## DPH2 (Diphthamide biosynthesis 2) in Sus scrofa

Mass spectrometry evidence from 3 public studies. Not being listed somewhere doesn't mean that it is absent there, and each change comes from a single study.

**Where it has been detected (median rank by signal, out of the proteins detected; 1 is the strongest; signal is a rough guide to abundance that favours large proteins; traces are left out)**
- liver | #3600 of 5600 (1 study)
- pancreas | #4600 of 6900 (1 study)
- pancreatic ductal organoids | #5300 of 8300 (1 study)